Blood plasma proteome of healthy control broiler chickens

Blood plasma was taken from the jugular vein of broiler chickens that served as unchallenged controls in a necrotic enteritis study. Plasma is dominated by a few very abundant carrier, clotting and immune proteins made mostly by the liver, which mask the far scarcer proteins released from tissues. Many chicken protein entries are still named only by a domain or as uncharacterized, so the gene symbol is often the more informative label.

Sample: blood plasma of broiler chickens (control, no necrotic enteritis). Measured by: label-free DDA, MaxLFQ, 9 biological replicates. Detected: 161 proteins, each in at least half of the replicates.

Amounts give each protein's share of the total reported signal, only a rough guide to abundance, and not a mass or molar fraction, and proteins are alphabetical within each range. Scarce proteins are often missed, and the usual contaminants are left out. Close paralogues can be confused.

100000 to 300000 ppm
* Albumin (ALB)
* Apolipoprotein A-I (APOA1)

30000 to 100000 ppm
* Uncharacterized protein (PIT54)
* Transthyretin (TTR)

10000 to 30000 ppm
* A2M_recep domain-containing protein (A0A1D5PCD2)
* Ig-like domain-containing protein (A0A3Q2U5M8)
* Uncharacterized protein (A2ML4)
* Uncharacterized protein (AHSG)
* Uncharacterized protein (APOA4)
* Uncharacterized protein (C3)
* Fibrinogen alpha chain (FGA)
* Fibrinogen beta chain (FGB)
* Fibrinogen C-terminal domain-containing protein (FGG)
* Uncharacterized protein (LOC100858647)
* Ig-like domain-containing protein (LOC107051274)
* Ovotransferrin (P02789)
* Ig lambda chain C region (P20763)
* Ovoinhibitor (SPINK5)
* SMB domain-containing protein (VTN)

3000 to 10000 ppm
* A2M domain-containing protein (A0A3Q2UEG8)
* MG2 domain-containing protein (A0A3Q2UKP2)
* Uncharacterized protein (A0A3Q3ANZ2)
* Protein AMBP (AMBP)
* Apolipoprotein C-III (APOC3)
* Beta-2-glycoprotein 1 (APOH)
* Uncharacterized protein (CFH)
* Uncharacterized protein (FETUB)
* Vitamin D-binding protein (GC)
* Hemoglobin subunit beta (HBB)
* Uncharacterized protein (HRG)
* Uncharacterized protein (ITIH2)
* Uncharacterized protein (ITIH3)
* Uncharacterized protein (KNG1)
* Uncharacterized protein (LOC429249)
* Alpha-1-acid glycoprotein (ogchi)
* Ig mu chain C region (P01875)
* Plasminogen (PLG)
* Retinol-binding protein 4 (RBP4)
* SERPIN domain-containing protein (SPIA4)
* Ovotransferrin (TF)

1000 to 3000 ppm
* VWFD domain-containing protein (A0A3Q2TWQ7)
* Ig-like domain-containing protein (A0A3Q2TX54)
* A2M_recep domain-containing protein (A0A3Q2TZA4)
* Uncharacterized protein (A0A3Q2U2H4)
* Ig-like domain-containing protein (A0A3Q2U474)
* Uncharacterized protein (A0A3Q2U8K0)
* Ig-like domain-containing protein (A0A3Q2U9M3)
* Peptidase S1 domain-containing protein (A0A3Q2UF48)
* Actin, cytoplasmic 2 (ACTG1)
* Angiotensinogen (AGT)
* Apolipoprotein B (APOB)
* Uncharacterized protein (C4A)
* A2M_recep domain-containing protein (F1NEQ4)
* Insulin like growth factor binding protein acid labile subunit (F1NI07)
* Prothrombin (F2)
* Fibronectin (FN1)
* Uncharacterized protein (GPX3)
* Gelsolin (GSN)
* Hemoglobin subunit alpha-A (HBAA)
* Hemoglobin subunit alpha-D (HBAD)
* NIDO domain-containing protein (LOC100857892)
* Uncharacterized protein (LOC419851)
* PH domain-containing protein (LOC421441)
* Lumican (LUM)
* Ig lambda chain V-1 region (P04210)
* Complement factor B-like protease (P81475)
* Antithrombin-III (SERPINC1)
* SERPIN domain-containing protein (SERPIND1)
* SERPIN domain-containing protein (SERPINF2)
* SERPIN domain-containing protein (SPIA1)
* SERPIN domain-containing protein (SPIA3)
* CN hydrolase domain-containing protein (VNN1)

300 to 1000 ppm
* Ig-like domain-containing protein (A0A3Q2TZ57)
* Ig-like domain-containing protein (A0A3Q3A2R2)
* Ig-like domain-containing protein (A0A3Q3AGK3)
* Uncharacterized protein (A0A3Q3ASJ5)
* Uncharacterized protein (C4)
* Uncharacterized protein (C5)
* Sixth complement component (C6)
* Uncharacterized protein (C7)
* Uncharacterized protein (C8A)
* Complement component C8 beta chain (C8B)
* Lipocln_cytosolic_FA-bd_dom domain-containing protein (C8G)
* Peptidase S1 domain-containing protein (CFD)
* Uncharacterized protein (CFI)
* Collagen alpha-1(I) chain (COL1A1)
* Uncharacterized protein (COMP)
* Cystatin (CST3)
* Uncharacterized protein (F12)
* Coagulation factor IX (F9)
* Glycoprotein 130 (gp130)
* Uncharacterized protein (IL1RAP)
* Uncharacterized protein (JCHAIN)
* Uncharacterized protein (LOC101748084)
* LRRCT domain-containing protein (LOC101750889)
* Uncharacterized protein (LOC423629)
* Mannose-binding protein (MBL)
* Uncharacterized protein (PGLYRP2)
* Uncharacterized protein (POSTN)
* SERPIN domain-containing protein (SERPINF1)
* Transferrin receptor protein 1 (TFRC)
* Transforming growth factor-beta-induced protein ig-h3 (TGFBI)

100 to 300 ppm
* ITI_HC_C domain-containing protein (A0A1D5PBU0)
* IgGFc_binding domain-containing protein (A0A3Q2U315)
* Ig-like domain-containing protein (A0A3Q2U7L8)
* Alkaline phosphatase (ALPP)
* Aminopeptidase Ey (ANPEP)
* Uncharacterized protein (ATRN)
* Beta-2-microglobulin (B2M)
* C1q domain-containing protein (C1QB)
* C1q domain-containing protein (C1QTNF3)
* Complement subcomponent C1r (C1R)
* Collagen alpha-2(I) chain (COL1A2)
* Collagen alpha-1(II) chain (COL2A1)
* Fibrillar collagen NC1 domain-containing protein (COL5A1)
* Peptidase_M14 domain-containing protein (CPB2)
* Uncharacterized protein (DMBT1L)
* Alpha-enolase (ENO1)
* Coagulation factor X (F10)
* TGc domain-containing protein (F13A1)
* Uncharacterized protein (F13B)
* Uncharacterized protein (F5)
* Fibulin-1 (FBLN1)
* Uncharacterized protein (GIF)
* Glucose-6-phosphate isomerase (GPI)
* Phosphatidylinositol-glycan-specific phospholipase D (GPLD1)
* Phosphatidylcholine-sterol acyltransferase (LCAT)
* Plasminogen (LOC428593)
* Ig-like domain-containing protein (LOC776376)
* Matrilin-3 (MATN3)
* Uncharacterized protein (MST1)
* Pyruvate kinase PKM (PKM)
* Vitamin K-dependent protein S (PROS1)
* Neuronal-glial cell adhesion molecule (Q03696)
* SERPIN domain-containing protein (SERPINA10)
* Sod_Cu domain-containing protein (SOD3)
* SPARC (SPARC)
* SERPIN domain-containing protein (SPIA5)
* Tenascin (TNC)
* Uncharacterized protein (XPNPEP2)

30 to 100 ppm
* Uncharacterized protein (A0A1D5PGI8)
* Uncharacterized protein (C1S)
* Collagen alpha-1(XII) chain (COL12A1)
* Collagen alpha-1(VI) chain (COL6A1)
* Collagen alpha-3(VI) chain (COL6A3)
* Collagen alpha-1(IX) chain (COL9A1)
* Uncharacterized protein (CP)
* LRRCT domain-containing protein (CPN2)
* Uncharacterized protein (EFEMP1)
* Beta-H globin (HBE1)
* Uncharacterized protein (HSPG2)
* Uncharacterized protein (IGFBP7)
* Protein NEL (NEL)
* Histone H2A-IV (P02263)
* SERPIN domain-containing protein (SPIA9)
* Secreted phosphoprotein 24 (SPP2)
* Uncharacterized protein (VCAM1)
* von Willebrand factor (VWF)

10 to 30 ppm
* Uncharacterized protein (ENPP2)
* Multiple inositol polyphosphate phosphatase 1 (MINPP1)
* Neurogenic locus notch homolog protein 1 (NOTCH1)

Albumin and apolipoprotein A-I lead the list. They are followed by an uncharacterized entry with the gene symbol PSME4, transthyretin, the three fibrinogen chains, transferrin (listed as ovotransferrin, the same gene product in chickens) and immunoglobulin chains, the expected make-up of vertebrate plasma. Small amounts of hemoglobin chains most likely come from red cells lysed during blood collection. Values are each protein's share of the summed measured intensity, not absolute concentrations.